**Endonuclease III (nth), Pseudomonas putida**

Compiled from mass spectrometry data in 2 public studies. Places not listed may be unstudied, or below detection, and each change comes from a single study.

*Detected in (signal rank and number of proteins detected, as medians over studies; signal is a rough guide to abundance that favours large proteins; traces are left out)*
cultured cells [rank 2000 of 3700 (1 study)]

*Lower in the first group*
CRISPRi PP_0368+PP_0812+PP_0814 vs control strain [Pseudomonas putida KT2440 CRISPRi strains engineered for isoprenol production]: 1.9× (n=3)
CRISPRi PP_0812+PP_0813 vs control strain [Pseudomonas putida KT2440 CRISPRi strains engineered for isoprenol production]: 1.8× (n=3)